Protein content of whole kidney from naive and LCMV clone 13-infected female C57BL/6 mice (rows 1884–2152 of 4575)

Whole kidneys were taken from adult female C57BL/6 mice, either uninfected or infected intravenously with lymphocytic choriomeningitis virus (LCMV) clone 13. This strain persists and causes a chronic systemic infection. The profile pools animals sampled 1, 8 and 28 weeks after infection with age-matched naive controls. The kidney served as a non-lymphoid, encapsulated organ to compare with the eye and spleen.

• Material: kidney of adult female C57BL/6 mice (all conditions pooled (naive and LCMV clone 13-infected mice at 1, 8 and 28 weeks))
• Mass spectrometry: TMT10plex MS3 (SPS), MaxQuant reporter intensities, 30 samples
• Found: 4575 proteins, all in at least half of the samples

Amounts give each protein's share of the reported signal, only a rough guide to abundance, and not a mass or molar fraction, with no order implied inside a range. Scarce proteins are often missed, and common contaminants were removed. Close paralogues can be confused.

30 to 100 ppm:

| gene | description |
| --- | --- |
| Aamdc | Mth938 domain-containing protein |
| Acbd3 | Golgi resident protein GCP60 |
| Acmsd | 2-amino-3-carboxymuconate-6-semialdehyde decarboxylase |
| Acyp1 | Acylphosphatase-1 |
| Adprs | ADP-ribosylhydrolase ARH3 |
| Afg1l | AFG1-like ATPase |
| Ago2 | Protein argonaute-2 |
| Aif1l | Allograft inflammatory factor 1-like |
| Aip | AH receptor-interacting protein |
| Aldoc | Fructose-bisphosphate aldolase C |
| Amdhd2 | N-acetylglucosamine-6-phosphate deacetylase |
| Ank1 | Ankyrin-1 |
| Anks4b | Ankyrin repeat and SAM domain-containing protein 4B |
| Ap1m2 | AP-1 complex subunit mu-2 |
| App | Amyloid-beta precursor protein |
| Appl1 | DCC-interacting protein 13-alpha |
| Aqp2 | Aquaporin-2 |
| Arf4 | ADP-ribosylation factor 4 |
| Arfgef2 | Brefeldin A-inhibited guanine nucleotide-exchange protein 2 |
| Armc10 | Armadillo repeat-containing protein 10 |
| Arsb | Arylsulfatase B |
| Asns | Asparagine synthetase [glutamine-hydrolyzing] |
| Asrgl1 | Isoaspartyl peptidase/L-asparaginase |
| Bag1 | BAG family molecular chaperone regulator 1 |
| Btd | Biotinidase |
| Btf3l4 | Transcription factor BTF3 homolog 4 |
| Bzw2 | eIF5-mimic protein 1 |
| Cars1 | Cysteine--tRNA ligase, cytoplasmic |
| Cavin2 | Caveolae-associated protein 2 |
| Cbr3 | Carbonyl reductase [NADPH] 3 |
| Cbx1 | Chromobox protein homolog 1 |
| Cbx5 | Chromobox protein homolog 5 |
| Cd81 | CD81 antigen |
| Cers2 | Ceramide synthase 2 |
| Cgn | Cingulin |
| Chpt1 | Cholinephosphotransferase 1 |
| Cisd2 | CDGSH iron-sulfur domain-containing protein 2 |
| Ckap5 | Cytoskeleton-associated protein 5 |
| Cnot1 | CCR4-NOT transcription complex subunit 1 |
| Col15a1 | Collagen alpha-1(XV) chain |
| Commd3 | COMM domain-containing protein 3 |
| Cope | Coatomer subunit epsilon |
| Copg2 | Coatomer subunit gamma-2 |
| Cops8 | COP9 signalosome complex subunit 8 |
| Coq3 | Ubiquinone biosynthesis O-methyltransferase, mitochondrial |
| Coq6 | Ubiquinone biosynthesis monooxygenase COQ6, mitochondrial |
| Cpne1 | Copine-1 |
| Cr1l | Complement component receptor 1-like protein |
| Cryzl1 | Quinone oxidoreductase-like protein 1 |
| Cstb | Cystatin-B |
| Ctss | Cathepsin S |
| Cul1 | Cullin-1 |
| Cul4b | Cullin-4B |
| Cutc | Copper homeostasis protein cutC homolog |
| Dad1 | Dolichyl-diphosphooligosaccharide--protein glycosyltransferase subunit DAD1 |
| Ddi2 | Protein DDI1 homolog 2 |
| Ddx46 | Probable ATP-dependent RNA helicase DDX46 |
| Dera | Deoxyribose-phosphate aldolase |
| Dhdh | Trans-1,2-dihydrobenzene-1,2-diol dehydrogenase |
| Dhrs11 | Dehydrogenase/reductase SDR family member 11 |
| Dhrs7b | Dehydrogenase/reductase SDR family member 7B |
| Dmtn | Dematin |
| Dnajb12 | DnaJ homolog subfamily B member 12 |
| Dnajb4 | DnaJ homolog subfamily B member 4 |
| Dock8 | Dedicator of cytokinesis protein 8 |
| Drg2 | Developmentally-regulated GTP-binding protein 2 |
| Dynlrb1 | Dynein light chain roadblock-type 1 |
| Ecpas | Proteasome adapter and scaffold protein ECM29 |
| Ecsit | Evolutionarily conserved signaling intermediate in Toll pathway, mitochondrial |
| Efhd1 | EF-hand domain-containing protein D1 |
| Eif3f | Eukaryotic translation initiation factor 3 subunit F |
| Eif3g | Eukaryotic translation initiation factor 3 subunit G |
| Eif4e | Eukaryotic translation initiation factor 4E |
| Eif6 | Eukaryotic translation initiation factor 6 |
| Emb | Embigin |
| Emc8 | ER membrane protein complex subunit 8 |
| Emilin1 | EMILIN-1 |
| Esyt1 | Extended synaptotagmin-1 |
| Exoc1 | Exocyst complex component 1 |
| Faah | Fatty-acid amide hydrolase 1 |
| Fam162a | Protein FAM162A |
| Fdx1 | Adrenodoxin, mitochondrial |
| Fdxr | NADPH:adrenodoxin oxidoreductase, mitochondrial |
| Fhl3 | Four and a half LIM domains protein 3 |
| Flii | Protein flightless-1 homolog |
| Flot1 | Flotillin-1 |
| Flot2 | Flotillin-2 |
| Fn3krp | Ketosamine-3-kinase |
| Fscn1 | Fascin |
| Galk2 | N-acetylgalactosamine kinase |
| Galnt2 | Polypeptide N-acetylgalactosaminyltransferase 2 |
| Gbp3 | Guanylate-binding protein 3 |
| Gfus | GDP-L-fucose synthase |
| Gltp | Glycolipid transfer protein |
| Glyr1 | Cytokine-like nuclear factor N-PAC |
| Gnai1 | Guanine nucleotide-binding protein G(i) subunit alpha-1 |
| Gpm6a | Neuronal membrane glycoprotein M6-a |
| Gtf2i | General transcription factor II-I |
| Gys1 | Glycogen [starch] synthase, muscle |
| H2-Aa | H-2 class II histocompatibility antigen, A-U alpha chain |
| Hdac1 | Histone deacetylase 1 |
| Hdac6 | Protein deacetylase HDAC6 |
| Hdgfl3 | Hepatoma-derived growth factor-related protein 3 |
| Hmga1 | High mobility group protein HMG-I/HMG-Y |
| Hmgn5 | High mobility group nucleosome-binding domain-containing protein 5 |
| Hnmt | Histamine N-methyltransferase |
| Hras | GTPase HRas |
| Igf2r | Cation-independent mannose-6-phosphate receptor |
| Isca2 | Iron-sulfur cluster assembly 2 homolog, mitochondrial |
| Itga7 | Integrin alpha-7 |
| Iyd | Iodotyrosine deiodinase 1 |
| Kras | GTPase KRas |
| Lclat1 | Lysocardiolipin acyltransferase 1 |
| Lipa | Lysosomal acid lipase/cholesteryl ester hydrolase |
| Lnpep | Leucyl-cystinyl aminopeptidase |
| Lpcat3 | Lysophospholipid acyltransferase 5 |
| Lrrc47 | Leucine-rich repeat-containing protein 47 |
| Luc7l3 | Luc7-like protein 3 |
| Lyn | Tyrosine-protein kinase Lyn |
| Magt1 | Dolichyl-diphosphooligosaccharide--protein glycosyltransferase subunit MAGT1 |
| Maip1 | m-AAA protease-interacting protein 1, mitochondrial |
| Manf | Mesencephalic astrocyte-derived neurotrophic factor |
| Mapk3 | Mitogen-activated protein kinase 3 |
| Mark2 | Serine/threonine-protein kinase MARK2 |
| Mcts1 | Malignant T-cell-amplified sequence 1 |
| Mcu | Calcium uniporter protein, mitochondrial |
| Metap1 | Methionine aminopeptidase 1 |
| Mfn2 | Mitofusin-2 |
| Mgll | Monoglyceride lipase |
| Mgst1 | Microsomal glutathione S-transferase 1 |
| Mia2 | Melanoma inhibitory activity protein 2 |
| Micos13 | MICOS complex subunit MIC13 |
| Mogs | Mannosyl-oligosaccharide glucosidase |
| Mrpl11 | Large ribosomal subunit protein uL11m |
| Mrpl13 | Large ribosomal subunit protein uL13m |
| Mrpl19 | Large ribosomal subunit protein bL19m |
| Mrpl41 | Large ribosomal subunit protein mL41 |
| Mrpl45 | Large ribosomal subunit protein mL45 |
| Mrpl47 | Large ribosomal subunit protein uL29m |
| Mrps11 | Small ribosomal subunit protein uS11m |
| Mrps15 | Small ribosomal subunit protein uS15m |
| Mrps35 | Small ribosomal subunit protein mS35 |
| Mrps7 | Small ribosomal subunit protein uS7m |
| Mrps9 | Small ribosomal subunit protein uS9m |
| Mta2 | Metastasis-associated protein MTA2 |
| Mtnd1 | NADH-ubiquinone oxidoreductase chain 1 |
| Mttp | Microsomal triglyceride transfer protein large subunit |
| Nae1 | NEDD8-activating enzyme E1 regulatory subunit |
| Ndufab1 | Acyl carrier protein, mitochondrial |
| Ndufaf2 | NADH dehydrogenase [ubiquinone] 1 alpha subcomplex assembly factor 2 |
| Nfu1 | NFU1 iron-sulfur cluster scaffold homolog, mitochondrial |
| Niban1 | Protein Niban 1 |
| Nme3 | Nucleoside diphosphate kinase 3 |
| Nolc1 | Nucleolar and coiled-body phosphoprotein 1 |
| Npepl1 | Probable aminopeptidase NPEPL1 |
| Nploc4 | Nuclear protein localization protein 4 homolog |
| Nsun2 | RNA cytosine C(5)-methyltransferase NSUN2 |
| Nt5c2 | Cytosolic purine 5'-nucleotidase |
| Nubpl | Iron-sulfur cluster transfer protein NUBPL |
| Nudt4 | Diphosphoinositol polyphosphate phosphohydrolase 2 |
| Nup98 | Nuclear pore complex protein Nup98-Nup96 |
| Ostf1 | Osteoclast-stimulating factor 1 |
| Palld | Palladin |
| Palm | Paralemmin-1 |
| Pank1 | Pantothenate kinase 1 |
| Parl | Presenilin-associated rhomboid-like protein, mitochondrial |
| Pcyt1a | Choline-phosphate cytidylyltransferase A |
| Pdcd6 | Programmed cell death protein 6 |
| Pdk1 | [Pyruvate dehydrogenase (acetyl-transferring)] kinase isozyme 1, mitochondrial |
| Pdlim2 | PDZ and LIM domain protein 2 |
| Pfas | Phosphoribosylformylglycinamidine synthase |
| Pkp4 | Plakophilin-4 |
| Pon1 | Serum paraoxonase/arylesterase 1 |
| Ppl | Periplakin |
| Ppm1b | Protein phosphatase 1B |
| Ppp1r21 | Protein phosphatase 1 regulatory subunit 21 |
| Ppp6r3 | Serine/threonine-protein phosphatase 6 regulatory subunit 3 |
| Prkaa2 | 5'-AMP-activated protein kinase catalytic subunit alpha-2 |
| Prkar1a | cAMP-dependent protein kinase type I-alpha regulatory subunit |
| Prkcd | Protein kinase C delta type |
| Prpf40a | Pre-mRNA-processing factor 40 homolog A |
| Prps1 | Ribose-phosphate pyrophosphokinase 1 |
| Prpsap1 | Phosphoribosyl pyrophosphate synthase-associated protein 1 |
| Prrc1 | Protein PRRC1 |
| Psip1 | PC4 and SFRS1-interacting protein |
| Psmd8 | 26S proteasome non-ATPase regulatory subunit 8 |
| Ptpa | Serine/threonine-protein phosphatase 2A activator |
| Ptpn11 | Tyrosine-protein phosphatase non-receptor type 11 |
| Ptprf | Receptor-type tyrosine-protein phosphatase F |
| Pxmp4 | Peroxisomal membrane protein 4 |
| Rab5a | Ras-related protein Rab-5A |
| Rabggta | Geranylgeranyl transferase type-2 subunit alpha |
| Rangap1 | Ran GTPase-activating protein 1 |
| Rbbp7 | Histone-binding protein RBBP7 |
| Rbks | Ribokinase |
| Rbm39 | RNA-binding protein 39 |
| Rbm8a | RNA-binding protein 8A |
| Rdh11 | Retinol dehydrogenase 11 |
| Rexo2 | Oligoribonuclease, mitochondrial |
| Rheb | GTP-binding protein Rheb |
| Rnaset2b/Rnaset2a | Ribonuclease T2-B |
| Rnf213 | E3 ubiquitin-protein ligase RNF213 |
| Rock1 | Rho-associated protein kinase 1 |
| Rpl34 | Large ribosomal subunit protein eL34 |
| Rpl36 | Large ribosomal subunit protein eL36 |
| Rpl38 | Large ribosomal subunit protein eL38 |
| Rufy1 | RUN and FYVE domain-containing protein 1 |
| S100a13 | Protein S100-A13 |
| Sart3 | Spliceosome associated factor 3, U4/U6 recycling protein |
| Scamp2 | Secretory carrier-associated membrane protein 2 |
| Scmh1 | Polycomb protein SCMH1 |
| Sec23b | Protein transport protein Sec23B |
| Sec23ip | SEC23-interacting protein |
| Sephs2 | Selenide, water dikinase 2 |
| Septin4 | Septin-4 |
| Serhl | Serine hydrolase-like protein |
| Serpinf2 | Alpha-2-antiplasmin |
| Serping1 | Plasma protease C1 inhibitor |
| Slc25a45 | Solute carrier family 25 member 45 |
| Slc26a1 | Sulfate anion transporter 1 |
| Slc26a4 | Pendrin |
| Slc39a7 | Zinc transporter SLC39A7 |
| Slc6a20b | Sodium- and chloride-dependent transporter XTRP3B |
| Smpd2 | Sphingomyelin phosphodiesterase 2 |
| Snf8 | Vacuolar-sorting protein SNF8 |
| Snrpb/Snrpn | Small nuclear ribonucleoprotein-associated protein B |
| Snrpe | Small nuclear ribonucleoprotein E |
| Snx12 | Sorting nexin-12 |
| Snx27 | Sorting nexin-27 |
| Snx7 | Sorting nexin-7 |
| Sorbs3 | Vinexin |
| Spcs3 | Signal peptidase complex subunit 3 |
| Ssr1 | Translocon-associated protein subunit alpha |
| Stard5 | StAR-related lipid transfer protein 5 |
| Stx3 | Syntaxin-3 |
| Sun2 | SUN domain-containing protein 2 |
| Supt16h | FACT complex subunit SPT16 |
| Supv3l1 | ATP-dependent RNA helicase SUPV3L1, mitochondrial |
| Taco1 | Translational activator of cytochrome c oxidase 1 |
| Tbc1d9b | TBC1 domain family member 9B |
| Tcea1 | Transcription elongation factor A protein 1 |
| Tcerg1 | Transcription elongation regulator 1 |
| Tfrc | Transferrin receptor protein 1 |
| Tgtp1/Tgtp2 | T-cell-specific guanine nucleotide triphosphate-binding protein 1 |
| Them4 | Acyl-coenzyme A thioesterase THEM4 |
| Thumpd1 | THUMP domain-containing protein 1 |
| Thyn1 | Thymocyte nuclear protein 1 |
| Timm9 | Mitochondrial import inner membrane translocase subunit Tim9 |
| Tm9sf3 | Transmembrane 9 superfamily member 3 |
| Tm9sf4 | Transmembrane 9 superfamily member 4 |
| Tnpo1 | Transportin-1 |
| Tpp1 | Tripeptidyl-peptidase 1 |
| Treh | Trehalase |
| Trnt1 | CCA tRNA nucleotidyltransferase 1, mitochondrial |
| Uaca | Uveal autoantigen with coiled-coil domains and ankyrin repeats |
| Uap1 | UDP-N-acetylhexosamine pyrophosphorylase |
| Uba6 | Ubiquitin-like modifier-activating enzyme 6 |
| Ube3a | Ubiquitin-protein ligase E3A |
| Uchl5 | Ubiquitin carboxyl-terminal hydrolase isozyme L5 |
| Ufl1 | E3 UFM1-protein ligase 1 |
| Umps | Uridine 5'-monophosphate synthase |
| Uqcrh | Cytochrome b-c1 complex subunit 6, mitochondrial |
| Usp10 | Ubiquitin carboxyl-terminal hydrolase 10 |
| Vamp8 | Vesicle-associated membrane protein 8 |
| Wasf2 | Actin-binding protein WASF2 |
| Wdr11 | WD repeat-containing protein 11 |
| Xpo7 | Exportin-7 |
| Xrcc5 | X-ray repair cross-complementing protein 5 |
| Xrn2 | 5'-3' exoribonuclease 2 |